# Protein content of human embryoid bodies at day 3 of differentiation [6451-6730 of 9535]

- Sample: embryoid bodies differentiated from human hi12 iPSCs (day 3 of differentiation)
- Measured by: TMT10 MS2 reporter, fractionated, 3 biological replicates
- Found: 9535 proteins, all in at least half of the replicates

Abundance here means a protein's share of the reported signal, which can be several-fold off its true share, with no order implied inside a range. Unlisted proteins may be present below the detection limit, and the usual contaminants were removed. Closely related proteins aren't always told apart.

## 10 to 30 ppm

| gene | protein name |
| --- | --- |
| ABCD1 | ATP-binding cassette sub-family D member 1 |
| ACD | Adrenocortical dysplasia protein homolog |
| ACOX3 | Peroxisomal acyl-coenzyme A oxidase 3 |
| ADGRE5 | Adhesion G protein-coupled receptor E5 |
| ADGRV1 | Adhesion G-protein coupled receptor V1 |
| AFTPH | Aftiphilin |
| AGA | N(4)-(beta-N-acetylglucosaminyl)-L-asparaginase |
| AMBRA1 | Activating molecule in BECN1-regulated autophagy protein 1 |
| AMPH | Amphiphysin |
| ANKRD46 | Ankyrin repeat domain-containing protein 46 |
| AP3M2 | AP-3 complex subunit mu-2 |
| ARHGAP23 | Rho GTPase-activating protein 23 |
| ARHGAP39 | Rho GTPase-activating protein 39 |
| ARL15 | ADP-ribosylation factor-like protein 15 |
| ARL6 | ADP-ribosylation factor-like protein 6 |
| ATAT1 | Alpha-tubulin N-acetyltransferase 1 |
| ATCAY | Caytaxin |
| ATF1 | Cyclic AMP-dependent transcription factor ATF-1 |
| ATG12 | Ubiquitin-like protein ATG12 |
| ATP11B | Phospholipid-transporting ATPase IF |
| ATP1B2 | Sodium/potassium-transporting ATPase subunit beta-2 |
| ATP9A | Probable phospholipid-transporting ATPase IIA |
| ATRIP | ATR-interacting protein |
| AURKAIP1 | Small ribosomal subunit protein mS38 |
| B3GALT6 | Beta-1,3-galactosyltransferase 6 |
| B3GLCT | Beta-1,3-glucosyltransferase |
| BLOC1S4 | Biogenesis of lysosome-related organelles complex 1 subunit 4 |
| BLTP2 | Bridge-like lipid transfer protein family member 2 |
| BMP2K | BMP-2-inducible protein kinase |
| BRI3BP | BRI3-binding protein |
| BTD | Biotinidase |
| C11orf54 | Ester hydrolase C11orf54 |
| C2CD4C | C2 calcium-dependent domain-containing protein 4C |
| C3orf33 | Protein C3orf33 |
| C5orf24 | UPF0461 protein C5orf24 |
| C9orf72 | Guanine nucleotide exchange factor C9orf72 |
| CASD1 | N-acetylneuraminate (7)9-O-acetyltransferase |
| CCDC117 | Coiled-coil domain-containing protein 117 |
| CCNY | Cyclin-Y |
| CDIP1 | Cell death-inducing p53-target protein 1 |
| CDIPT | CDP-diacylglycerol--inositol 3-phosphatidyltransferase |
| CDK14 | Cyclin-dependent kinase 14 |
| CDK2AP1 | Cyclin-dependent kinase 2-associated protein 1 |
| CDK8/CDK19 | Cyclin-dependent kinase 8 |
| CDR2 | Cerebellar degeneration-related protein 2 |
| CEP152 | Centrosomal protein of 152 kDa |
| CERS6 | Ceramide synthase 6 |
| CFAP36 | Cilia- and flagella-associated protein 36 |
| CHCHD1 | Small ribosomal subunit protein mS37 |
| CHD9 | Chromodomain-helicase-DNA-binding protein 9 |
| CLCN6 | H(+)/Cl(-) exchange transporter 6 |
| CLK1 | Dual specificity protein kinase CLK1 |
| CNTRL | Centriolin |
| COQ6 | Ubiquinone biosynthesis monooxygenase COQ6, mitochondrial |
| CUTC | Copper homeostasis protein cutC homolog |
| DAP | Death-associated protein 1 |
| DCAF12L1 | DDB1- and CUL4-associated factor 12-like protein 1 |
| DENND5B | DENN domain-containing protein 5B |
| DIRAS1 | GTP-binding protein Di-Ras1 |
| DMAC1 | Distal membrane-arm assembly complex protein 1 |
| DMAC2L | ATP synthase subunit s, mitochondrial |
| DMD | Dystrophin |
| DNAH5 | Dynein axonemal heavy chain 5 |
| DNAJC5 | DnaJ homolog subfamily C member 5 |
| DNM1 | Dynamin-1 |
| DYNC2LI1 | Cytoplasmic dynein 2 light intermediate chain 1 |
| E2F4 | Transcription factor E2F4 |
| EGLN1 | Egl nine homolog 1 |
| EME1 | Structure-specific endonuclease subunit EME1 |
| ENTPD4 | Ectonucleoside triphosphate diphosphohydrolase 4 |
| ERGIC2 | Endoplasmic reticulum-Golgi intermediate compartment protein 2 |
| ETAA1 | Ewing's tumor-associated antigen 1 |
| FAM171A2 | Protein FAM171A2 |
| FAM204A | Protein FAM204A |
| FAM222B | Protein FAM222B |
| FBN1 | Fibrillin-1 |
| FBXO45 | F-box/SPRY domain-containing protein 1 |
| FBXO46 | F-box only protein 46 |
| FGD5 | FYVE, RhoGEF and PH domain-containing protein 5 |
| FHDC1 | FH2 domain-containing protein 1 |
| FKBP11 | Peptidyl-prolyl cis-trans isomerase FKBP11 |
| FKBPL | FK506-binding protein-like |
| FPGT | Fucose-1-phosphate guanylyltransferase |
| GDF3 | Growth/differentiation factor 3 |
| GGT7 | Glutathione hydrolase 7 |
| GKAP1 | G kinase-anchoring protein 1 |
| GNG10 | Guanine nucleotide-binding protein G(I)/G(S)/G(O) subunit gamma-10 |
| GORAB | RAB6-interacting golgin |
| GORASP1 | Golgi reassembly-stacking protein 1 |
| GPBP1L1 | Vasculin-like protein 1 |
| GPR108 | Protein GPR108 |
| GPX7 | Glutathione peroxidase 7 |
| GRIP1 | Glutamate receptor-interacting protein 1 |
| GSTM4 | Glutathione S-transferase Mu 4 |
| GTF2H3 | General transcription factor IIH subunit 3 |
| GTF2H4 | General transcription factor IIH subunit 4 |
| GYG2 | Glycogenin-2 |
| HELZ2 | 3'-5' exoribonuclease HELZ2 |
| HES2 | Transcription factor HES-2 |
| HSCB | Iron-sulfur cluster co-chaperone protein HscB |
| IAH1 | Isoamyl acetate-hydrolyzing esterase 1 homolog |
| IFRD1 | Interferon-related developmental regulator 1 |
| IFRD2 | Interferon-related developmental regulator 2 |
| IMPDH1 | Inosine-5'-monophosphate dehydrogenase 1 |
| ING2 | Inhibitor of growth protein 2 |
| INHBE | Inhibin beta E chain |
| IRAK4 | Interleukin-1 receptor-associated kinase 4 |
| ITPKC | Inositol-trisphosphate 3-kinase C |
| KCTD14 | BTB/POZ domain-containing protein KCTD14 |
| KIAA1191 | Putative monooxygenase p33MONOX |
| KIAA1586 | E3 SUMO-protein ligase KIAA1586 |
| KIFAP3 | Kinesin-associated protein 3 |
| KLHL11 | Kelch-like protein 11 |
| KLHL18 | Kelch-like protein 18 |
| KLRG2 | Killer cell lectin-like receptor subfamily G member 2 |
| LAMA2 | Laminin subunit alpha-2 |
| LARGE1 | Xylosyl- and glucuronyltransferase LARGE1 |
| LARP1B | La-related protein 1B |
| LGALS8 | Galectin-8 |
| LIAS | Lipoyl synthase, mitochondrial |
| LRP8 | Low-density lipoprotein receptor-related protein 8 |
| LRRC8D | Volume-regulated anion channel subunit LRRC8D |
| LTO1 | Protein LTO1 homolog |
| LXN | Latexin |
| MAL2 | Protein MAL2 |
| MAP3K3 | Mitogen-activated protein kinase kinase kinase 3 |
| MATN2 | Matrilin-2 |
| MED11 | Mediator of RNA polymerase II transcription subunit 11 |
| MEF2D | Myocyte-specific enhancer factor 2D |
| METTL21A | Protein N-lysine methyltransferase METTL21A |
| MGAT4B | Alpha-1,3-mannosyl-glycoprotein 4-beta-N-acetylglucosaminyltransferase B |
| MGRN1 | E3 ubiquitin-protein ligase MGRN1 |
| MINDY3 | Ubiquitin carboxyl-terminal hydrolase MINDY-3 |
| MKNK1 | MAP kinase-interacting serine/threonine-protein kinase 1 |
| MON1B | Vacuolar fusion protein MON1 homolog B |
| MORC4 | MORC family CW-type zinc finger protein 4 |
| MSL2 | E3 ubiquitin-protein ligase MSL2 |
| MSRB2 | Methionine-R-sulfoxide reductase B2, mitochondrial |
| MTFR1L | Mitochondrial fission regulator 1-like |
| MTFR2 | Mitochondrial fission regulator 2 |
| MYO9A | Unconventional myosin-IXa |
| NEDD4 | E3 ubiquitin-protein ligase NEDD4 |
| NEFL | Neurofilament light polypeptide |
| NME6 | Nucleoside diphosphate kinase 6 |
| NPRL2 | GATOR1 complex protein NPRL2 |
| NPTX2 | Neuronal pentraxin-2 |
| NTS | Neurotensin/neuromedin N |
| NUDT1 | Oxidized purine nucleoside triphosphate hydrolase |
| PAM | Peptidyl-glycine alpha-amidating monooxygenase |
| PARP12 | Protein mono-ADP-ribosyltransferase PARP12 |
| PCBP3 | Poly(rC)-binding protein 3 |
| PCOLCE | Procollagen C-endopeptidase enhancer 1 |
| PDP2 | [Pyruvate dehydrogenase [acetyl-transferring]]-phosphatase 2, mitochondrial |
| PDRG1 | p53 and DNA damage-regulated protein 1 |
| PDSS1 | All trans-polyprenyl-diphosphate synthase PDSS1 |
| PGAM2 | Phosphoglycerate mutase 2 |
| PGAP4 | GPI-N-acetylgalactosamine transferase PGAP4 |
| PHF20L1 | PHD finger protein 20-like protein 1 |
| PHKA1 | Phosphorylase b kinase regulatory subunit alpha, skeletal muscle isoform |
| PI4K2B | Phosphatidylinositol 4-kinase type 2-beta |
| PI4KB | Phosphatidylinositol 4-kinase beta |
| PLCB2 | 1-phosphatidylinositol 4,5-bisphosphate phosphodiesterase beta-2 |
| PLPP1 | Phospholipid phosphatase 1 |
| PLPP3 | Phospholipid phosphatase 3 |
| PLSCR1 | Phospholipid scramblase 1 |
| PMM1 | Phosphomannomutase 1 |
| PNPLA8 | Calcium-independent phospholipase A2-gamma |
| POLE4 | DNA polymerase epsilon subunit 4 |
| POLR2I | DNA-directed RNA polymerase II subunit RPB9 |
| POMGNT2 | Protein O-linked-mannose beta-1,4-N-acetylglucosaminyltransferase 2 |
| PPM1E | Protein phosphatase 1E |
| PPP1R11 | E3 ubiquitin-protein ligase PPP1R11 |
| PPP1R35 | Protein phosphatase 1 regulatory subunit 35 |
| PPP2CA | Serine/threonine-protein phosphatase 2A catalytic subunit alpha isoform |
| PPP2R5C | Serine/threonine-protein phosphatase 2A 56 kDa regulatory subunit gamma isoform |
| PRKAR1B | cAMP-dependent protein kinase type I-beta regulatory subunit |
| PRMT6 | Protein arginine N-methyltransferase 6 |
| PTPRA | Receptor-type tyrosine-protein phosphatase alpha |
| PVR | Poliovirus receptor |
| PWWP3A | PWWP domain-containing DNA repair factor 3A |
| PYROXD1 | Pyridine nucleotide-disulfide oxidoreductase domain-containing protein 1 |
| RAB28 | Ras-related protein Rab-28 |
| RAD54L | DNA repair and recombination protein RAD54-like |
| RASSF8 | Ras association domain-containing protein 8 |
| RELL1 | RELT-like protein 1 |
| RGL2 | Ral guanine nucleotide dissociation stimulator-like 2 |
| RIPOR1 | Rho family-interacting cell polarization regulator 1 |
| RMND5B | E3 ubiquitin-protein transferase RMND5B |
| RNASEH1 | Ribonuclease H1 |
| RNASET2 | Ribonuclease T2 |
| RNF121/RNF175 | E3 ubiquitin ligase RNF121 |
| RNF126 | E3 ubiquitin-protein ligase RNF126 |
| RNF138 | E3 ubiquitin-protein ligase RNF138 |
| RNF216 | E3 ubiquitin-protein ligase RNF216 |
| RNF41 | E3 ubiquitin-protein ligase NRDP1 |
| RNF8 | E3 ubiquitin-protein ligase RNF8 |
| RPS6KC1 | Ribosomal protein S6 kinase delta-1 |
| RTN4R | Reticulon-4 receptor |
| SAC3D1 | SAC3 domain-containing protein 1 |
| SCO2 | Protein SCO2 homolog, mitochondrial |
| SEC14L1 | SEC14-like protein 1 |
| SELENOT | Thioredoxin reductase-like selenoprotein T |
| SEMA5B | Semaphorin-5B |
| SEMA7A | Semaphorin-7A |
| SENP5 | Sentrin-specific protease 5 |
| SEPTIN5 | Septin-5 |
| SH2D3A | SH2 domain-containing protein 3A |
| SH3RF1 | E3 ubiquitin-protein ligase SH3RF1 |
| SHKBP1 | SH3KBP1-binding protein 1 |
| SIAH1 | E3 ubiquitin-protein ligase SIAH1 |
| SIVA1 | Apoptosis regulatory protein Siva |
| SLC12A6 | Solute carrier family 12 member 6 |
| SLC12A9 | Solute carrier family 12 member 9 |
| SLC35F2 | Solute carrier family 35 member F2 |
| SLC37A4 | Glucose-6-phosphate exchanger SLC37A4 |
| SLC5A6 | Sodium-dependent multivitamin transporter |
| SLIT3 | Slit homolog 3 protein |
| SMAP2 | Stromal membrane-associated protein 2 |
| SNAPC1 | snRNA-activating protein complex subunit 1 |
| SNAPC2 | snRNA-activating protein complex subunit 2 |
| SNAPC3 | snRNA-activating protein complex subunit 3 |
| SPIDR | DNA repair-scaffolding protein |
| SPOP | Speckle-type POZ protein |
| SS18 | Protein SSXT |
| STARD3NL | STARD3 N-terminal-like protein |
| STARD4 | StAR-related lipid transfer protein 4 |
| STMN3 | Stathmin-3 |
| SUMF1 | Formylglycine-generating enzyme |
| SURF2 | Surfeit locus protein 2 |
| SYNGR1 | Synaptogyrin-1 |
| TAF1D | TATA box-binding protein-associated factor RNA polymerase I subunit D |
| TAF8 | Transcription initiation factor TFIID subunit 8 |
| TANK | TRAF family member-associated NF-kappa-B activator |
| TBC1D10A | TBC1 domain family member 10A |
| TBC1D2 | TBC1 domain family member 2A |
| TCIRG1 | V-type proton ATPase 116 kDa subunit a 3 |
| TEX264 | Testis-expressed protein 264 |
| TGFBI | Transforming growth factor-beta-induced protein ig-h3 |
| THEMIS2 | Protein THEMIS2 |
| TIMM22 | Mitochondrial import inner membrane translocase subunit Tim22 |
| TIPIN | TIMELESS-interacting protein |
| TLE5 | TLE family member 5 |
| TMBIM6 | Bax inhibitor 1 |
| TMCO3 | Transmembrane and coiled-coil domain-containing protein 3 |
| TMED8 | Protein TMED8 |
| TMEM147 | BOS complex subunit TMEM147 |
| TMEM161A | Transmembrane protein 161A |
| TMEM87B | Transmembrane protein 87B |
| TPBG | Trophoblast glycoprotein |
| TPST2 | Protein-tyrosine sulfotransferase 2 |
| TRIM37 | E3 ubiquitin-protein ligase TRIM37 |
| TSPAN31 | Tetraspanin-31 |
| TTC12 | Tetratricopeptide repeat protein 12 |
| TUBA1A | Tubulin alpha-1A chain |
| TXNDC16 | Thioredoxin domain-containing protein 16 |
| UBXN2A | UBX domain-containing protein 2A |
| UEVLD | Ubiquitin-conjugating enzyme E2 variant 3 |
| USF2 | Upstream stimulatory factor 2 |
| VMA12 | Vacuolar ATPase assembly protein VMA12 |
| VPS37B | Vacuolar protein sorting-associated protein 37B |
| VPS37C | Vacuolar protein sorting-associated protein 37C |
| WNK4 | Serine/threonine-protein kinase WNK4 |
| YOD1 | Ubiquitin thioesterase OTU1 |
| YPEL5 | Protein yippee-like 5 |
| ZBTB14 | Zinc finger and BTB domain-containing protein 14 |
| ZBTB39 | Zinc finger and BTB domain-containing protein 39 |
| ZBTB40 | Zinc finger and BTB domain-containing protein 40 |
| ZBTB48 | Zinc finger and BTB domain-containing protein 48 |
| ZC3HAV1L | Zinc finger CCCH-type antiviral protein 1-like |
| ZDHHC3 | Palmitoyltransferase ZDHHC3 |
| ZDHHC5 | Palmitoyltransferase ZDHHC5 |
| ZFHX2 | Zinc finger homeobox protein 2 |
| ZGRF1 | 5'-3' DNA helicase ZGRF1 |
| ZNF141 | Zinc finger protein 141 |
| ZNF480 | Zinc finger protein 480 |
| ZNF623 | Zinc finger protein 623 |
| ZNF66 | Zinc finger protein 66 |
| ZNF706 | Zinc finger protein 706 |
| ZNF768 | Zinc finger protein 768 |
| ZZZ3 | ZZ-type zinc finger-containing protein 3 |